# Homo sapiens NOCT Nocturnin

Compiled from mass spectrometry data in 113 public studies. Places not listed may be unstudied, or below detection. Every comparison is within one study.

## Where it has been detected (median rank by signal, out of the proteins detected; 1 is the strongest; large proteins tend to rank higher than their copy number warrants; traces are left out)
* 2-cell embryo [no. 2200 of 6100 (1 study)]
* germinal vesicle oocytes [no. 2200 of 6000 (1 study)]
* trophectoderm-like cells [no. 3000 of 8600 (1 study)]
* blastocyst [no. 2800 of 5800 (1 study)]
* OVCAR-8 cells [no. 3100 of 6300 (2 studies, 1900 to 4300)]
* A1847 cells [no. 2600 of 4400 (1 study)]
* K562 cells [no. 3400 of 6900 (3 studies, 2400 to 5400)]
* glioma stem cells [no. 3500 of 7000 (1 study)]
* kidney tubular epithelial cells [no. 4000 of 9200 (1 study)]
* embryonic stem cells [no. 3600 of 7100 (4 studies, 2700 to 4900)]
* pluripotent stem cells [no. 3300 of 5600 (1 study)]
* embryoid bodies [no. 4400 of 9500 (1 study)]
* AML cells [no. 3500 of 6200 (2 studies, 2800 to 4300)]
* cultured breast cell line [no. 3800 of 6900 (1 study)]
* OECM-1 cells [no. 3700 of 6700 (1 study)]
* placenta barrier model [no. 3800 of 7000 (1 study)]
* MDA-MB-231 cells [no. 4500 of 9300 (3 studies, 4000 to 5400)]
* U2OS cells [no. 4200 of 7500 (4 studies, 3500 to 6600)]
* HMC3 cells [no. 4400 of 8200 (1 study)]
* induced hepatocytes [no. 3700 of 5900 (1 study)]
* PL-21 cells [no. 3700 of 5700 (1 study)]
* HFFF2 cells (Homo sapiens with Human betaherpesvirus 5) [no. 4100 of 6800 (1 study)]
* HCT116 cells [no. 4600 of 8500 (6 studies, 4200 to 5500)]
* induced pluripotent stem cells [no. 4600 of 7900 (6 studies, 2100 to 5900)]
* iPSC-derived neurons [no. 4600 of 8200 (2 studies, 3900 to 5400)]
* RKO cells [no. 4300 of 7000 (3 studies, 3100 to 4800)]
* Merkel cell carcinoma xenograft tumor (Homo sapiens with Mus musculus) [no. 5500 of 11000 (1 study)]
* HEK293 cells [no. 4700 of 7700 (5 studies, 2900 to 7600)]
* HT-1080 cells [no. 5000 of 8500 (2 studies, 4100 to 5800)]
* A375 cells [no. 5100 of 8500 (2 studies, 4700 to 5400)]
* MCF7 cells [no. 4800 of 7500 (2 studies, 4100 to 5400)]
* IMR-90 cells [no. 4800 of 7500 (1 study)]
* K029A cells [no. 4400 of 6300 (1 study)]
* T-REx-293 cells [no. 5200 of 8900 (1 study)]
* iPSC-derived dopaminergic neurons [no. 5200 of 8800 (1 study)]
* retinal pigment epithelium [no. 4700 of 7100 (1 study)]
* lymphoma cell lines [no. 5400 of 9100 (1 study)]
* N/TERT-1 keratinocytes [no. 4700 of 6900 (1 study)]
* LNCaP cells [no. 5300 of 8800 (1 study)]
* HAP1 cells [no. 4800 of 7100 (5 studies, 4300 to 6100)]
* HEK293T cells [no. 5200 of 8100 (6 studies, 3300 to 6600)]
* THP-1 cells [no. 4900 of 7100 (1 study)]
* PC-3 cells [no. 5600 of 9000 (1 study)]
* 1321N1 cells [no. 6200 of 11000 (1 study)]
* MV4-11 cells [no. 5400 of 8400 (2 studies, 4700 to 6200)]
* NCI-H1975 cells [no. 5400 of 7900 (1 study)]
* hippocampal graft (Homo sapiens with Mus musculus) [no. 5300 of 7600 (1 study)]
* SW480 cells [no. 5600 of 8500 (1 study)]
* Huh7 cells [no. 5900 of 9100 (2 studies, 4900 to 6900)]
* SK-MEL-2 cells [no. 5500 of 8000 (1 study)]
* NCI-H660 cells [no. 6100 of 9500 (1 study)]
* NALM-6 cells [no. 5700 of 8100 (1 study)]
* D283 Med cells [no. 6300 of 9600 (1 study)]
* SK-MEL-28 cells [no. 7000 of 11000 (1 study)]

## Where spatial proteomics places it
* mitochondrion [HEK293 cells, iNeurons]
* plasma membrane (UniProt gives cytoplasm and nucleus) [U2OS cells]

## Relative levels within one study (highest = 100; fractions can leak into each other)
* autonomic ganglia cancer cell lines 100, kidney cancer cell lines 88, biliary tract cancer cell lines 84, stomach cancer cell lines 77, down to pancreas cancer cell lines 37
* BT-549 cells 100, HCC1937 cells 64, HCC1569 cells 46, HCC1954 cells 43, down to HCC70 cells 27
* HCC1419 cells 100, HCC38 cells 81, MDA-MB-157 cells 70, BT-20 cells 69, down to SUM149PT cells 33
* BT-549 cells 100, HCC2157 cells 79, MDA-MB-231 cells 78, HCC1937 cells 61, down to MDA-MB-468 cells 44

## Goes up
* human A375 melanoma cells | CR-1-31-B (10 nM, 36 h) vs DMSO | 1.6x (n=4)
* human A549 cells | influenza A virus infection (18 h) vs mock | 2.7x (n=3)
* human Caco-2 cells | TNFa-mix vs untreated | quantified only in TNFa-mix (n=6)
* human Calu-3 lung adenocarcinoma cells | alpha variant SARS-CoV-2 (7 days) vs not infected | 1.4x (n=3)
* cultured human cells | covalent PIN1 inhibitor CL41 vs DMSO | 1.7x (n=2)
* cultured human cells | covalent PIN1 inhibitor CL71 vs DMSO | 1.5x (n=2)
* subcellular fractions of human fibroblast cells | Sendai virus infection vs uninfected | 2x (n=3)
* human fibroblast cells | Sendai virus (4 h) vs uninfected | 1.3x (n=2)
* human fibroblast cells | Sendai virus (6 h) vs uninfected | 1.8x (n=2)
* human fibroblast cells | Sendai virus (8 h) vs uninfected | 2.1x (n=2)
* human gingival fibroblasts cultured in vitro | HSV-1 infection 48 h vs 0 h | 1.8x (n=3)
* human gingival fibroblasts cultured in vitro | HSV-1 infection 72 h vs 0 h | 1.7x (n=3)
* human HCC827 lung adenocarcinoma cells | gefitinib-resistant HCC827/GR vs parental HCC827 | 5.1x (n=3)
* human HCT116 colorectal cancer cells | BRG1 knockout after 8 months vs early time point | 1.5x (n=2)
* human HFFF-TERT telomerase-immortalised foreskin fibroblasts | MVA infection with cytosine arabinoside (18 h) vs mock-infected | 2.2x (n=2)
* human HFFF-TERT telomerase-immortalised foreskin fibroblasts | heat-inactivated MVA (18 h) vs mock-infected | 2.5x (n=2)
* human HT-1080 fibrosarcoma cells | elesclomol with CuCl2 vs vehicle (DMSO) | 1.8x (n=3)
* H9 human embryonic stem cells differentiating into induced neurons by NGN2 induction | day 1 vs day 0 of neuronal differentiation | 1.5x (n=2)
* human iPSC-derived macrophages (KOLF2 line) differentiated in culture | LPS (6 h) vs unstimulated | 1.8x (n=3)
* human iPSC-derived macrophages (KOLF2 line) differentiated in culture | LPS (24 h) vs unstimulated | 1.8x (n=3)
* human KOLF2.1J iPSCs differentiated into neurons in culture | day 3 of neuronal differentiation vs undifferentiated iPSCs | 1.7x (n=5)
* human Ff-I01 iPSCs differentiated into hepatocyte-like cells in 2D culture | day 4 of differentiation vs day 0 iPSCs | 2.5x (n=2)
* human JMSU1 bladder cancer cells | erdafitinib-resistant vs parental | 1.9x (n=3)
* human K029A melanoma cells | chronic BRAF-inhibitor resistant vs parental, both DMSO-treated | 1.7x (n=3)
* human K562 chronic myeloid leukemia cells and their imatinib-resistant derivative ImR | imatinib-resistant ImR vs parental K562, both drug-free | 1.4x (n=4)
* human LX2 hepatic stellate cells | TGFb vs serum-free medium alone | 2.2x (n=3)
* human NCI-H1944 lung adenocarcinoma cells | IFN-γ (24 h) vs no IFN-γ, both with negative control siRNA | 1.3x (n=3)
* human OVCAR-8 ovarian cancer cells | ATG9A knockout vs sgGAL4 control | 2.2x (n=3)
* human PaTu-8988T pancreatic cancer cells | 5 uM brequinar (24 h) vs DMSO | 1.8x (n=3)
* human induced pluripotent stem cell-derived retinal pigment epithelium monolayers | 12 h after enzymatic dissociation vs undissociated monolayer | 1.4x (n=3)
* in vitro differentiated human SGBS adipocytes | rosiglitazone vs DMSO (4 days) | 2x (n=4)
* in vitro differentiated human SGBS adipocytes | 10 µM TBBPS vs DMSO (4 days) | 1.7x (n=4)
* in vitro differentiated human SGBS adipocytes | rosiglitazone vs DMSO (8 days) | 2x (n=3)
* in vitro differentiated human SGBS adipocytes | 10 µM TBBPS vs DMSO (8 days) | 1.6x (n=4)
* human SK-N-BE2 neuroblastoma cells | VZV infection (22 h) vs uninfected | 1.7x (n=4)
* human SUM159 breast cancer cells | MZ1-resistant vs parental | 1.7x (n=4)
* PMA-differentiated human THP-1 macrophages | MVA infection (12 h) vs mock-infected (12 h) | 2.3x (n=2)
* PMA-differentiated human THP-1 macrophages | MVA infection with cytosine arabinoside (12 h) vs mock-infected (12 h) | 2.4x (n=2)
* PMA-differentiated human THP-1 macrophages | heat-inactivated MVA (12 h) vs mock-infected (12 h) | 2.8x (n=2)
* human U251 glioblastoma cells under continuous temozolomide treatment | temozolomide for 21 days vs untreated | 1.6x (n=5)

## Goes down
* cultured human cells (FamC set) | Torin vs DMSO | 1.4x (n=4)
* cultured human cells (FamB set) | Torin vs DMSO | 1.3x (n=4)
* embryoid bodies differentiated from human hi12 iPSCs vs human hi12 induced pluripotent stem cells | embryoid bodies vs iPSCs | 2.4x (n=3)
* embryoid bodies differentiated from human H9 embryonic stem cells vs human H9 embryonic stem cells | embryoid body differentiation vs undifferentiated stem cells | 1.4x (n=3)
* embryoid bodies differentiated from human HS980 embryonic stem cells vs human HS980 embryonic stem cells | embryoid body differentiation vs undifferentiated stem cells | 1.4x (n=3)
* human HEK293T cells | chronic heat stress 39 °C for 4 days vs 37 °C, Hsp90α knockout | 1.7x (n=3)
* human HEK293T cells | chronic heat stress 39 °C for 4 days vs 37 °C, Hsp90β knockout | 1.8x (n=3)
* induced hepatocytes differentiated from human iPSCs in culture vs human induced pluripotent stem cells | induced hepatocytes vs iPSCs, both control | 2.5x (n=5)
* H9 human embryonic stem cells differentiating into induced neurons by NGN2 induction | day 4 vs day 0 of neuronal differentiation | 1.5x (n=2)
* H9 human embryonic stem cells differentiating into induced neurons by NGN2 induction | day 6 vs day 0 of neuronal differentiation | 1.7x (n=2)
* H9 human embryonic stem cells differentiating into induced neurons by NGN2 induction | day 8 vs day 0 of neuronal differentiation | 1.5x (n=2)
* H9 human embryonic stem cells differentiating into induced neurons by NGN2 induction | day 10 vs day 0 of neuronal differentiation | 1.7x (n=2)
* H9 human embryonic stem cells differentiating into induced neurons by NGN2 induction | day 12 vs day 0 of neuronal differentiation | 1.8x (n=2)
* human Ff-I01 iPSCs differentiated into hepatocyte-like cells in 2D culture | day 9 of differentiation vs day 0 iPSCs | 1.5x (n=3)
* liver tissue from patients with hepatocellular carcinoma | hepatocellular carcinoma tumor vs adjacent non-tumor tissue | 2.3x (n=124)
* human LNCaP cells grown in charcoal-stripped serum medium | 10 nM R1881 vs ethanol vehicle | quantified only in vehicle (n=3)
* human LX2 hepatic stellate cells | A-83-01 vs no inhibitor, both with TGFb | 2.2x (n=3)
* human LX2 hepatic stellate cells | 25% cell-free amniotic fluid vs none, both with TGFb | 1.5x (n=3)
* human NB1 neuroblastoma cells | ALKAL2 with lorlatinib vs ALKAL2 alone, 24 h | 1.6x (n=2)
* human PANC-1 pancreatic cancer cells | RMC-7977 (168 h) vs DMSO | 1.7x (n=3)
* bioprinted 3D vascularized placenta barrier tissue models made from primary human trophoblasts and stroma cells | late-stage vs early-stage model | 4.1x (n=3)
* human ReNcell neural stem cells differentiated into neurons | day 3 vs day 0 of neuronal induction, 2D culture | 3.1x (n=2)
* human ReNcell neural stem cells differentiated into neurons | day 8 vs day 0 of neuronal induction, 2D culture | 2.8x (n=2)
* human ReNcell neural stem cells differentiated into neurons | day 18 vs day 0 of neuronal induction, 2D culture | 1.7x (n=2)
* human ReNcell neural stem cells differentiated into neurons | day 3 vs day 0 of neuronal induction, 3D culture | 2x (n=2)
* membrane protein fraction (Triton X-114 detergent phase) of human SHEP21N neuroblastoma cells | 50 nM IMP1088 for 18 h vs DMSO | 1.6x (n=3)
* human UM-Chor1 chordoma cells expressing Cas9 | TBXT-inhibiting DARPin D4 vs control DARPin E3_5, both with non-targeting sgRNA | 1.5x (n=3)
* human UM-Chor1 chordoma cells expressing Cas9 | TBXT-inhibiting DARPin D4 vs control DARPin E3_5, both with IGFBP3 knockout | 2x (n=3)

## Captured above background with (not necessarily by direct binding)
* Strep affinity pull-downs from human HEK293T cells | TwinStrep-AMPK alpha1 pull-down vs vector control pull-down | quantified only in AMPK alpha1 bait (n=3)
* anti-FLAG pull-downs from human HEK293T cells | NDUFAB1-FLAG pull-down vs wild-type control pull-down | quantified only in NDUFAB1-FLAG (n=3)
* APEX2 proximity-labelling streptavidin pull-downs from human U2OS Flp-In T-REx cells expressing mitochondria-anchored FRB-FIS1 | APEX2-ULK1-K46I vs APEX2 alone, both tethered to mitochondria | quantified only in ULK1 K46I (n=3)

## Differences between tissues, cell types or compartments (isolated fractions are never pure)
* Homo sapiens | hiPS cells vs HEK293 cells, both carrying inducible KRAB-dCas9 | 6.8x higher (n=3)